Title: Homo sapiens KCTD18 BTB/POZ domain-containing protein KCTD18

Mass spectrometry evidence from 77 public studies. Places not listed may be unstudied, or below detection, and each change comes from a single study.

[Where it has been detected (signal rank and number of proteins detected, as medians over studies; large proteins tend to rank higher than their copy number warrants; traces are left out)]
• MCF10A cells; no. 2600 of 6800 (2 studies, 1400 to 3800)
• MOLT-4 cells; no. 3000 of 6100 (1 study)
• skin tumor; no. 3400 of 6500 (1 study)
• tonsil; no. 3000 of 5000 (1 study)
• LNCaP AI cells; no. 3700 of 6700 (1 study)
• MM.1S cells; no. 4200 of 8300 (1 study)
• mobilized peripheral blood CD34+ cells; no. 4200 of 8300 (1 study)
• CD4+ T cells; no. 4100 of 7700 (2 studies, 2700 to 5500)
• NCI-H929 cells; no. 4300 of 8500 (1 study)
• AML cells; no. 3800 of 6600 (1 study)
• prostate cancer organoids; no. 3900 of 7100 (1 study)
• N/TERT-1 keratinocytes; no. 3900 of 6900 (1 study)
• Calu-3 cells (Homo sapiens with Severe acute respiratory syndrome coronavirus 2); no. 4100 of 7400 (1 study)
• heart left ventricle; no. 3600 of 5500 (1 study)
• MIA PaCa-2 cells; no. 4100 of 6900 (4 studies, 2900 to 5400)
• CD34+ hematopoietic stem/progenitor cells; no. 4200 of 7000 (1 study)
• T-ALL cells; no. 4400 of 7500 (1 study)
• valve interstitial cells; no. 4500 of 7600 (1 study)
• leukemic stem/progenitor cells; no. 4700 of 7800 (1 study)
• transplanted colon organoids; no. 4300 of 6700 (1 study)
• MCF-7 cells; no. 4800 of 8200 (2 studies, 4700 to 4800)
• 22Rv1 cells; no. 4500 of 7300 (1 study)
• MDA-MB-231 cells; no. 4900 of 8300 (2 studies, 4500 to 5200)
• JJN-3 cells; no. 4900 of 8400 (1 study)
• Merkel cell carcinoma xenograft tumor (Homo sapiens with Mus musculus); no. 5600 of 11000 (1 study)
• MDA-MB-468 cells; no. 5600 of 11000 (1 study)
• MV4-11 cells; no. 5000 of 8400 (2 studies, 4600 to 5500)
• TIG-3 cells; no. 4500 of 6700 (1 study)
• patient-derived tumoroids; no. 4500 of 6600 (1 study)
• A549 cells (Homo sapiens with Influenza A virus); no. 5200 of 8800 (2 studies, 4600 to 5700)
• SUM159PT cells; no. 4500 of 6400 (1 study)
• EBC-1 cells; no. 4800 of 7100 (1 study)
• MEL202 R625G-DEG cells; no. 5100 of 7900 (1 study)
• NALM-6 cells; no. 5200 of 8100 (1 study)
• HFFF-TERT fibroblasts (Homo sapiens with human cytomegalovirus); no. 4900 of 7300 (1 study)
• SW1990 cells; no. 4900 of 7000 (1 study)
• BT-20 cells; no. 5200 of 8100 (1 study)
• Flp-In T-REx 293 cells; no. 5300 of 8300 (1 study)
• D283 Med cells; no. 5800 of 9600 (1 study)
• SK-MEL-28 cells; no. 6200 of 11000 (1 study)
• iPSC-derived macrophages; no. 5800 of 9100 (1 study)
• ARPE-19 cells; no. 5500 of 8300 (1 study)
• MD55A3 cells; no. 5400 of 7700 (1 study)
• SH-SY5Y cells; no. 5800 of 8400 (1 study)
• HEK293 cells; no. 6300 of 9900 (2 studies, 5600 to 7000)
• prostate cancer cells; no. 6300 of 9600 (1 study)
• NCI-H660 cells; no. 6300 of 9500 (1 study)
• LNCaP cells; no. 6100 of 8800 (1 study)
• LS180 cells; no. 7000 of 11000 (1 study)
• Huh7 cells; no. 7300 of 11000 (1 study)

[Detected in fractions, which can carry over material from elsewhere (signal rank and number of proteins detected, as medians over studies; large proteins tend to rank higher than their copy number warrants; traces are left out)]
• RPE1 cells, chromatin; no. 1200 of 4600 (1 study)

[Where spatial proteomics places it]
• nucleus, including speckles; HCC827 cells, U251 cells
• nucleus; NCI-H1975 cells, NCI-H727 cells

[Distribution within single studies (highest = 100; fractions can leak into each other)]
• esophagus cancer cell lines 100, thyroid cancer cells 91, bone cancer cell lines 85, upper aerodigestive tract cancer cell lines 79, down to haematopoietic and lymphoid cancer cell lines 43
• MDA-MB-453 cells 100, MDA-MB-468 cells 74, HCC1599 cells 66, HCC1937 cells 65, down to BT-549 cells 31
• MOLT-13 cells 100, COG-LL-355h cells 94, MHH-CALL-3 cells 92, TMD5 cells 90, down to TANOUE cells 34
• fractions of neural stem cells: nucleus 100, whole 33, cytosol 15

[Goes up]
• cultured human cells (FamC set); Torin vs DMSO: 1.3-fold (n=4)
• embryoid bodies differentiated from human HS980 embryonic stem cells vs human HS980 embryonic stem cells; embryoid body differentiation vs undifferentiated stem cells: 1.3-fold (n=3)
• human HCT-116 colon cancer cells; CB093 (24 h) vs DMSO: 2.3-fold (n=4)
• human induced pluripotent stem cells differentiated into keratinocytes in culture; day 17 of differentiation vs day 0: 1.6-fold (n=5)
• human KOLF2.1J iPSCs differentiated into neurons in culture; day 3 of neuronal differentiation vs undifferentiated iPSCs: 1.7-fold (n=5)
• human MCF7 breast cancer cells; STARD7 shRNA knockdown vs control shRNA: 1.7-fold (n=3)
• human MCF7 breast cancer cells; tamoxifen-resistant (TAMR) cells with 4-hydroxytamoxifen vs parental cells in normal medium: 1.8-fold (n=3)
• human MDA-MB-231 breast cancer cells; palbociclib (7 days) vs DMSO, in serum-containing medium: 1.3-fold (n=2)
• human ReNcell neural stem cells differentiated into neurons; day 3 vs day 0 of neuronal induction, 2D culture: 1.6-fold (n=2)
• human ReNcell neural stem cells differentiated into neurons; day 8 vs day 0 of neuronal induction, 2D culture: 1.9-fold (n=2)
• human ReNcell neural stem cells differentiated into neurons; day 18 vs day 0 of neuronal induction, 2D culture: 1.6-fold (n=2)
• human SU-DHL-6 diffuse large B cell lymphoma cells; DOT1L inhibitor plus EZH2 inhibitor vs DMSO: 1.7-fold (n=4)
• human naive pluripotent stem cells differentiated in 2D culture toward trophectoderm; 2% DMSO vs N2B27 medium without DMSO: 1.6-fold

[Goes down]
• primary B cells isolated from human peripheral blood and cultured; EBV infection (2 days) vs uninfected: 1.5-fold (n=3)
• primary B cells isolated from human peripheral blood and cultured; EBV infection (4 days) vs uninfected: 1.4-fold (n=3)
• primary B cells isolated from human peripheral blood and cultured; EBV infection (7 days) vs uninfected: 1.4-fold (n=3)
• primary B cells isolated from human peripheral blood and cultured; EBV infection (14 days) vs uninfected: 1.6-fold (n=3)
• primary B cells isolated from human peripheral blood and cultured; EBV infection (28 days) vs uninfected: 1.4-fold (n=3)
• surgically resected breast tissue from patients with triple-negative breast cancer; triple-negative breast tumor vs matched adjacent non-tumor tissue: 1.6-fold (n=9)
• human induced pluripotent stem cells 201B7 vs human dermal fibroblasts HDF1388 in culture; iPSC 201B7 vs parental dermal fibroblasts: quantified only in Fibroblasts (n=3)
• human KOLF2.1J iPSCs differentiated into neurons in culture; day 14 of neuronal differentiation vs undifferentiated iPSCs: 1.8-fold (n=5)
• human JMSU1 bladder cancer cells; erdafitinib-resistant vs parental: 1.6-fold (n=3)
• human induced pluripotent stem cell-derived retinal pigment epithelium monolayers; 48 h after enzymatic dissociation vs undissociated monolayer: 1.3-fold (n=3)
• human SK-N-BE2 neuroblastoma cells expressing Cas9; MPP8 knockout vs non-targeting control: quantified only in NTC control (n=3)

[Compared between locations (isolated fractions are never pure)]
• Homo sapiens CD4+ T cells; nucleus vs cytosol, resting cells: 7.2-fold higher (n=3)
• Homo sapiens foreskin fibroblasts; nuclear vs cytoplasmic fraction, mock-infected: quantified only in Nucleus mock (n=3)
• Homo sapiens HEK293F cells; nuclear fraction vs cytoplasmic fraction: quantified only in nucleus input (n=4)
• human neural stem cells; nucleus vs whole cell input: 2.8-fold higher (n=4)
• human neural stem cells; nucleus vs cytosol: 6.1-fold higher (n=4)

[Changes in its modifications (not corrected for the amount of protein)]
• S298 phosphorylation (Q6PI47): human BL-2 Burkitt lymphoma cells; 30 min anti-IgM stimulation vs unstimulated, both with DMSO solvent: 1.6-fold lower (n=2)
• S393 phosphorylation (Q6PI47): human ML-1 cells; 10% serum (10 min) vs untreated: 4.1-fold higher (n=4)